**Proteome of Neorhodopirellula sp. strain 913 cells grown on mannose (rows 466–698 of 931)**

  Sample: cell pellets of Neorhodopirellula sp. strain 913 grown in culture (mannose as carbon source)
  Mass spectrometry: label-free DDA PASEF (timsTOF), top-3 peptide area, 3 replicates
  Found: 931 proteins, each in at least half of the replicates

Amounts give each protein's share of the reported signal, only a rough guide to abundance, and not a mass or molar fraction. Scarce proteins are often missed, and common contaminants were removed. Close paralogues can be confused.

466. PPICCKHO_01122 – Uronate isomerase [160 ppm]
467. PPICCKHO_03377 – D-inositol-3-phosphate glycosyltransferase [160 ppm]
468. PPICCKHO_00986 – Bifunctional protein Aas [160 ppm]
469. PPICCKHO_05214 – Chorismate synthase [160 ppm]
470. PPICCKHO_01337 – hypothetical protein [160 ppm]
471. PPICCKHO_05958 – Sulfite reductase [160 ppm]
472. PPICCKHO_03381 – hypothetical protein [160 ppm]
473. PPICCKHO_01343 – Iron-sulfur cluster carrier protein [160 ppm]
474. PPICCKHO_01559 – D-inositol-3-phosphate glycosyltransferase [160 ppm]
475. PPICCKHO_02066 – hypothetical protein [160 ppm]
476. PPICCKHO_03660 – hypothetical protein [150 ppm]
477. PPICCKHO_05105 – Olefin beta-lactone synthetase [150 ppm]
478. PPICCKHO_04767 – Aminomethyltransferase [150 ppm]
479. PPICCKHO_06042 – Serine/threonine-protein kinase PknD [150 ppm]
480. PPICCKHO_00171 – Cation/acetate symporter ActP [150 ppm]
481. PPICCKHO_00595 – Pyrophosphate--fructose 6-phosphate 1-phosphotransferase [150 ppm]
482. PPICCKHO_01534 – Oligopeptide transport ATP-binding protein OppF [150 ppm]
483. PPICCKHO_01082 – Dihydroxy-acid dehydratase [150 ppm]
484. PPICCKHO_01487 – hypothetical protein [150 ppm]
485. PPICCKHO_00944 – hypothetical protein [150 ppm]
486. PPICCKHO_05450 – DNA gyrase subunit A [150 ppm]
487. PPICCKHO_04602 – hypothetical protein [150 ppm]
488. PPICCKHO_04951 – hypothetical protein [150 ppm]
489. PPICCKHO_00463 – 30S ribosomal protein S9 [150 ppm]
490. PPICCKHO_01083 – hypothetical protein [150 ppm]
491. PPICCKHO_03755 – Regulatory protein AtoC [150 ppm]
492. PPICCKHO_01061 – 1-pyrroline-5-carboxylate dehydrogenase [150 ppm]
493. PPICCKHO_04711 – Ribonuclease Y [150 ppm]
494. PPICCKHO_00238 – Dipeptidyl aminopeptidase BII [150 ppm]
495. PPICCKHO_05449 – hypothetical protein [150 ppm]
496. PPICCKHO_00378 – DNA mismatch repair protein MutS [140 ppm]
497. PPICCKHO_04714 – Ribosome-recycling factor [140 ppm]
498. PPICCKHO_01355 – Sensor histidine kinase RegB [140 ppm]
499. PPICCKHO_03455 – Serine/threonine-protein kinase PknD [140 ppm]
500. PPICCKHO_02953 – putative uridylyltransferase [140 ppm]
501. PPICCKHO_05190 – Vitamin B12 import ATP-binding protein BtuD [140 ppm]
502. PPICCKHO_03302 – Daunorubicin/doxorubicin resistance ATP-binding protein DrrA [140 ppm]
503. PPICCKHO_01023 – hypothetical protein [140 ppm]
504. PPICCKHO_01363 – hypothetical protein [140 ppm]
505. PPICCKHO_05671 – hypothetical protein [140 ppm]
506. PPICCKHO_02757 – Methylmalonyl-CoA carboxyltransferase 12S subunit [140 ppm]
507. PPICCKHO_03452 – Chemotaxis protein CheY [140 ppm]
508. PPICCKHO_01469 – Histidinol-phosphate aminotransferase [140 ppm]
509. PPICCKHO_03360 – ATP-dependent zinc metalloprotease FtsH [140 ppm]
510. PPICCKHO_00064 – hypothetical protein [140 ppm]
511. PPICCKHO_03308 – hypothetical protein [140 ppm]
512. PPICCKHO_00818 – hypothetical protein [140 ppm]
513. PPICCKHO_00489 – 10 kDa chaperonin [140 ppm]
514. PPICCKHO_03501 – hypothetical protein [140 ppm]
515. PPICCKHO_03461 – hypothetical protein [140 ppm]
516. PPICCKHO_03028 – ATP synthase subunit delta [140 ppm]
517. PPICCKHO_05311 – hypothetical protein [140 ppm]
518. PPICCKHO_04145 – Transcription termination/antitermination protein NusA [140 ppm]
519. PPICCKHO_01818 – hypothetical protein [140 ppm]
520. PPICCKHO_04641 – hypothetical protein [130 ppm]
521. PPICCKHO_04695 – hypothetical protein [130 ppm]
522. PPICCKHO_01445 – Chaperone protein ClpB [130 ppm]
523. PPICCKHO_04761 – Ribosome hibernation promoting factor [130 ppm]
524. PPICCKHO_03509 – Leucine--tRNA ligase [130 ppm]
525. PPICCKHO_01893 – N-acetylgalactosamine-6-O-sulfatase [130 ppm]
526. PPICCKHO_03790 – hypothetical protein [130 ppm]
527. PPICCKHO_02004 – hypothetical protein [130 ppm]
528. PPICCKHO_04311 – hypothetical protein [130 ppm]
529. PPICCKHO_01693 – hypothetical protein [130 ppm]
530. PPICCKHO_01533 – NAD(P)H-quinone oxidoreductase subunit 2 chloroplastic [130 ppm]
531. PPICCKHO_01410 – Tol-Pal system protein TolQ [130 ppm]
532. PPICCKHO_05901 – hypothetical protein [130 ppm]
533. PPICCKHO_01139 – Soluble pyridine nucleotide transhydrogenase [130 ppm]
534. PPICCKHO_03392 – hypothetical protein [130 ppm]
535. PPICCKHO_01714 – Biosynthetic arginine decarboxylase [130 ppm]
536. PPICCKHO_01632 – O-acetylserine sulfhydrylase [130 ppm]
537. PPICCKHO_01878 – hypothetical protein [130 ppm]
538. PPICCKHO_00855 – hypothetical protein [120 ppm]
539. PPICCKHO_05212 – hypothetical protein [120 ppm]
540. PPICCKHO_00516 – hypothetical protein [120 ppm]
541. PPICCKHO_00219 – 3-isopropylmalate dehydratase large subunit [120 ppm]
542. PPICCKHO_02670 – hypothetical protein [120 ppm]
543. PPICCKHO_00439 – Mannosylglucosylglycerate synthase [120 ppm]
544. PPICCKHO_04789 – Uroporphyrinogen decarboxylase [120 ppm]
545. PPICCKHO_03315 – hypothetical protein [120 ppm]
546. PPICCKHO_01572 – 5-keto-L-gluconate epimerase [120 ppm]
547. PPICCKHO_03557 – hypothetical protein [120 ppm]
548. PPICCKHO_02895 – hypothetical protein [120 ppm]
549. PPICCKHO_04323 – hypothetical protein [120 ppm]
550. PPICCKHO_03309 – hypothetical protein [120 ppm]
551. PPICCKHO_01038 – hypothetical protein [120 ppm]
552. PPICCKHO_02349 – hypothetical protein [120 ppm]
553. PPICCKHO_05181 – hypothetical protein [120 ppm]
554. PPICCKHO_00080 – hypothetical protein [120 ppm]
555. PPICCKHO_00472 – cytosol aminopeptidase [120 ppm]
556. PPICCKHO_05704 – hypothetical protein [110 ppm]
557. PPICCKHO_03595 – hypothetical protein [110 ppm]
558. PPICCKHO_03702 – PhoH-like protein [110 ppm]
559. PPICCKHO_01699 – hypothetical protein [110 ppm]
560. PPICCKHO_01611 – Regulator of RpoS [110 ppm]
561. PPICCKHO_01561 – hypothetical protein [110 ppm]
562. PPICCKHO_03216 – hypothetical protein [110 ppm]
563. PPICCKHO_01540 – Aspartate aminotransferase [110 ppm]
564. PPICCKHO_05359 – Enoyl-[acyl-carrier-protein] reductase [110 ppm]
565. PPICCKHO_04603 – hypothetical protein [110 ppm]
566. PPICCKHO_01912 – hypothetical protein [110 ppm]
567. PPICCKHO_04535 – hypothetical protein [110 ppm]
568. PPICCKHO_05652 – hypothetical protein [110 ppm]
569. PPICCKHO_03885 – hypothetical protein [110 ppm]
570. PPICCKHO_05176 – hypothetical protein [110 ppm]
571. PPICCKHO_05706 – hypothetical protein [110 ppm]
572. PPICCKHO_03708 – Membrane protein insertase YidC [110 ppm]
573. PPICCKHO_04510 – hypothetical protein [110 ppm]
574. PPICCKHO_03365 – dTDP-glucose 4 6-dehydratase 2 [110 ppm]
575. PPICCKHO_03651 – hypothetical protein [110 ppm]
576. PPICCKHO_02830 – Catalase C [100 ppm]
577. PPICCKHO_05428 – hypothetical protein [100 ppm]
578. PPICCKHO_04504 – K(+)/H(+) antiporter NhaP2 [100 ppm]
579. PPICCKHO_02388 – hypothetical protein [100 ppm]
580. PPICCKHO_05546 – hypothetical protein [100 ppm]
581. PPICCKHO_02213 – hypothetical protein [100 ppm]
582. PPICCKHO_05573 – hypothetical protein [100 ppm]
583. PPICCKHO_00541 – 5 6 7 8-tetrahydromethanopterin hydro-lyase [100 ppm]
584. PPICCKHO_05904 – Thiol peroxidase [100 ppm]
585. PPICCKHO_00382 – UTP--glucose-1-phosphate uridylyltransferase [100 ppm]
586. PPICCKHO_03772 – Acetylornithine aminotransferase [99 ppm]
587. PPICCKHO_05465 – Bifunctional oligoribonuclease and PAP phosphatase NrnA [98 ppm]
588. PPICCKHO_01596 – K(+)-insensitive pyrophosphate-energized proton pump [97 ppm]
589. PPICCKHO_05437 – Bifunctional enzyme CysN/CysC [97 ppm]
590. PPICCKHO_00048 – hypothetical protein [97 ppm]
591. PPICCKHO_01020 – Aspartate/alanine antiporter [97 ppm]
592. PPICCKHO_05820 – NAD(P) transhydrogenase subunit alpha part 1 [96 ppm]
593. PPICCKHO_03623 – Biotin carboxylase [96 ppm]
594. PPICCKHO_04892 – Acyl carrier protein [95 ppm]
595. PPICCKHO_03622 – Outer membrane protein assembly factor BamB [95 ppm]
596. PPICCKHO_02909 – Calcium-transporting ATPase 1 [95 ppm]
597. PPICCKHO_00999 – 5'-nucleotidase SurE [95 ppm]
598. PPICCKHO_06108 – hypothetical protein [94 ppm]
599. PPICCKHO_04422 – Copper-exporting P-type ATPase [93 ppm]
600. PPICCKHO_01951 – Transcription antitermination protein NusB [93 ppm]
601. PPICCKHO_04891 – hypothetical protein [93 ppm]
602. PPICCKHO_04785 – Sodium/proline symporter [92 ppm]
603. PPICCKHO_01652 – hypothetical protein [92 ppm]
604. PPICCKHO_01807 – hypothetical protein [91 ppm]
605. PPICCKHO_05886 – Diaminopimelate decarboxylase [90 ppm]
606. PPICCKHO_04125 – hypothetical protein [90 ppm]
607. PPICCKHO_05240 – hypothetical protein [89 ppm]
608. PPICCKHO_03801 – hypothetical protein [89 ppm]
609. PPICCKHO_01554 – Inositol 2-dehydrogenase/D-chiro-inositol 3-dehydrogenase [88 ppm]
610. PPICCKHO_03271 – hypothetical protein [88 ppm]
611. PPICCKHO_05917 – Outer membrane protein assembly factor BamB [87 ppm]
612. PPICCKHO_04665 – Phosphoserine phosphatase [86 ppm]
613. PPICCKHO_02927 – hypothetical protein [85 ppm]
614. PPICCKHO_05041 – Glutamate-1-semialdehyde 2 1-aminomutase 2 [84 ppm]
615. PPICCKHO_01274 – Na(+)-translocating NADH-quinone reductase subunit A [84 ppm]
616. PPICCKHO_03494 – Delta-aminolevulinic acid dehydratase [84 ppm]
617. PPICCKHO_00593 – Phospho-2-dehydro-3-deoxyheptonate aldolase Phe-sensitive [84 ppm]
618. PPICCKHO_02490 – hypothetical protein [84 ppm]
619. PPICCKHO_00620 – hypothetical protein [84 ppm]
620. PPICCKHO_00253 – hypothetical protein [82 ppm]
621. PPICCKHO_00814 – 3-oxoacyl-[acyl-carrier-protein] reductase FabG [82 ppm]
622. PPICCKHO_03877 – hypothetical protein [81 ppm]
623. PPICCKHO_03601 – hypothetical protein [81 ppm]
624. PPICCKHO_03621 – Protein MtfA [80 ppm]
625. PPICCKHO_05147 – Signal recognition particle receptor FtsY [80 ppm]
626. PPICCKHO_03837 – hypothetical protein [80 ppm]
627. PPICCKHO_03263 – Multidrug resistance protein MdtA [80 ppm]
628. PPICCKHO_05051 – hypothetical protein [79 ppm]
629. PPICCKHO_05383 – hypothetical protein [78 ppm]
630. PPICCKHO_04079 – Vitamin B12 import ATP-binding protein BtuD [78 ppm]
631. PPICCKHO_05161 – hypothetical protein [78 ppm]
632. PPICCKHO_05813 – Neutral endopeptidase [78 ppm]
633. PPICCKHO_01644 – FKBP-type 22 kDa peptidyl-prolyl cis-trans isomerase [77 ppm]
634. PPICCKHO_00928 – hypothetical protein [76 ppm]
635. PPICCKHO_01665 – Chromosome partition protein Smc [76 ppm]
636. PPICCKHO_05817 – Circadian clock protein kinase KaiC [76 ppm]
637. PPICCKHO_01119 – Dipeptide and tripeptide permease A [75 ppm]
638. PPICCKHO_00741 – hypothetical protein [75 ppm]
639. PPICCKHO_01674 – hypothetical protein [75 ppm]
640. PPICCKHO_00322 – hypothetical protein [75 ppm]
641. PPICCKHO_03276 – hypothetical protein [75 ppm]
642. PPICCKHO_01943 – hypothetical protein [74 ppm]
643. PPICCKHO_05711 – Glutamate dehydrogenase [74 ppm]
644. PPICCKHO_05615 – Outer membrane protein assembly factor BamB [74 ppm]
645. PPICCKHO_05303 – hypothetical protein [73 ppm]
646. PPICCKHO_00866 – Type 3 secretion system secretin [73 ppm]
647. PPICCKHO_04002 – D-inositol-3-phosphate glycosyltransferase [73 ppm]
648. PPICCKHO_01635 – hypothetical protein [72 ppm]
649. PPICCKHO_02131 – hypothetical protein [72 ppm]
650. PPICCKHO_00164 – hypothetical protein [71 ppm]
651. PPICCKHO_05474 – Pyridinium-3 5-biscarboxylic acid mononucleotide synthase [70 ppm]
652. PPICCKHO_05998 – hypothetical protein [70 ppm]
653. PPICCKHO_02300 – Alpha-ketoglutaric semialdehyde dehydrogenase 2 [70 ppm]
654. PPICCKHO_04319 – hypothetical protein [70 ppm]
655. PPICCKHO_03303 – L-ribulose 3-epimerase [70 ppm]
656. PPICCKHO_01002 – hypothetical protein [70 ppm]
657. PPICCKHO_04600 – hypothetical protein [69 ppm]
658. PPICCKHO_03710 – Thioredoxin/glutathione peroxidase BtuE [69 ppm]
659. PPICCKHO_06104 – hypothetical protein [69 ppm]
660. PPICCKHO_01037 – hypothetical protein [68 ppm]
661. PPICCKHO_05112 – N-acetyldiaminopimelate deacetylase [68 ppm]
662. PPICCKHO_03499 – hypothetical protein [68 ppm]
663. PPICCKHO_04725 – hypothetical protein [68 ppm]
664. PPICCKHO_05514 – hypothetical protein [68 ppm]
665. PPICCKHO_03889 – hypothetical protein [68 ppm]
666. PPICCKHO_00803 – hypothetical protein [67 ppm]
667. PPICCKHO_05265 – Glutamate synthase [66 ppm]
668. PPICCKHO_03640 – hypothetical protein [66 ppm]
669. PPICCKHO_04724 – hypothetical protein [66 ppm]
670. PPICCKHO_03810 – Dihydrolipoyl dehydrogenase [66 ppm]
671. PPICCKHO_05559 – hypothetical protein [66 ppm]
672. PPICCKHO_01407 – CTP synthase [66 ppm]
673. PPICCKHO_03922 – hypothetical protein [65 ppm]
674. PPICCKHO_00579 – Inositol 2-dehydrogenase/D-chiro-inositol 3-dehydrogenase [65 ppm]
675. PPICCKHO_01949 – RNA polymerase sigma factor SigA [65 ppm]
676. PPICCKHO_05557 – Succinate-semialdehyde dehydrogenase (acetylating) [64 ppm]
677. PPICCKHO_03965 – Rhamnulokinase [64 ppm]
678. PPICCKHO_05995 – hypothetical protein [64 ppm]
679. PPICCKHO_05663 – hypothetical protein [64 ppm]
680. PPICCKHO_05843 – hypothetical protein [64 ppm]
681. PPICCKHO_03662 – hypothetical protein [63 ppm]
682. PPICCKHO_02877 – Beta-barrel assembly-enhancing protease [63 ppm]
683. PPICCKHO_05094 – Thioredoxin reductase [62 ppm]
684. PPICCKHO_01521 – Proline--tRNA ligase [61 ppm]
685. PPICCKHO_00282 – Acetate kinase [61 ppm]
686. PPICCKHO_05598 – Bifunctional protein HldE [61 ppm]
687. PPICCKHO_02009 – multidrug efflux RND transporter permease subunit OqxB7 [61 ppm]
688. PPICCKHO_04929 – Glycogen operon protein GlgX [60 ppm]
689. PPICCKHO_00723 – RNA 2' 3'-cyclic phosphodiesterase [60 ppm]
690. PPICCKHO_05307 – Alpha-amylase 1 [60 ppm]
691. PPICCKHO_01618 – hypothetical protein [60 ppm]
692. PPICCKHO_03504 [59 ppm]
693. PPICCKHO_01365 – hypothetical protein [59 ppm]
694. PPICCKHO_03015 – Manganese-binding lipoprotein MntA [58 ppm]
695. PPICCKHO_05795 – putative metabolite transport protein CsbC [58 ppm]
696. PPICCKHO_01338 – hypothetical protein [58 ppm]
697. PPICCKHO_00252 – NAD(P)H-quinone oxidoreductase subunit 2 chloroplastic [58 ppm]
698. PPICCKHO_03368 – hypothetical protein [58 ppm]